**Papolb, Poly (A) polymerase beta (Testis specific), Rattus norvegicus**

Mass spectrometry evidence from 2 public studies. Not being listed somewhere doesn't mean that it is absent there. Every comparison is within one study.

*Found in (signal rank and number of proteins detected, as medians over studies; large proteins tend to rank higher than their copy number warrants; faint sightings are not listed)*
• spermatids: rank 1000 of 4200 (1 study)
• spermatocytes: rank 1400 of 4300 (1 study)
• Sertoli cells: rank 2400 of 4400 (1 study)
• neurointermediate lobe of pituitary: rank 5300 of 7800 (1 study)